## CAPRIN1 – Caprin-1 in Bos taurus [Q1LZB6]

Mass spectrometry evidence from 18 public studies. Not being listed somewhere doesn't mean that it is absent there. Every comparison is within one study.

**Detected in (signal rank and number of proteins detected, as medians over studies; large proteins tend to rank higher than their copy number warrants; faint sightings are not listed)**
myoblasts | rank 300 of 4800 (1 study)
testis | rank 360 of 4400 (1 study)
blastocyst | rank 370 of 2200 (2 studies, 360 to 380)
cumulus cells | rank 530 of 2100 (1 study)
arcuate nucleus | rank 860 of 4300 (1 study)
MDBK cells | rank 750 of 3100 (1 study)
MDBK cells (Bos taurus with Caprine alphaherpesvirus 1) | rank 780 of 3100 (1 study)
corpus luteum | rank 600 of 1700 (1 study)
endometrial epithelial cells | rank 800 of 1700 (1 study)
submandibular gland | rank 1200 of 3100 (1 study)
rumen epithelium | rank 1200 of 3000 (1 study)
anterior pituitary | rank 1400 of 3800 (1 study)
kidney | rank 2000 of 5200 (1 study)
peripheral blood lymphocytes | rank 1200 of 1900 (1 study)
granulosa cells | rank 1900 of 4100 (1 study)
soft palate epithelial cells (Bos taurus with Foot-and-mouth disease virus) | rank 1600 of 2400 (1 study)

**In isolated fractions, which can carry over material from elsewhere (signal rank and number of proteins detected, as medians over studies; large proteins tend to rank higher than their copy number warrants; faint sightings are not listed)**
endometrium, decellularized extracellular matrix | rank 300 of 1900 (1 study)
oviduct, decellularized extracellular matrix | rank 450 of 2500 (1 study)
ovarian cortex, decellularized extracellular matrix | rank 420 of 1900 (1 study)
ovarian medulla, decellularized extracellular matrix | rank 610 of 2200 (1 study)

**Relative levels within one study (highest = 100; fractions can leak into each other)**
endometrium decellularized extracellular matrix 100, ovarian cortex decellularized extracellular matrix 69, oviduct decellularized extracellular matrix 67, ovarian medulla decellularized extracellular matrix 47

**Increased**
pools of 4 in vivo-developed embryos from Holstein donor cows; blastocyst vs 8-12 cell stage: quantified only in blastocyst (n=4)

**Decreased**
corpus luteum of German Fleckvieh dairy cows; estrous cycle day 8-12 vs day 5-7: 2.1x (n=8)
primary bovine myoblast lines derived from skeletal muscle and expanded in culture; conventional differentiation medium vs undifferentiated myoblasts in myoblast medium: 1.7x (n=2)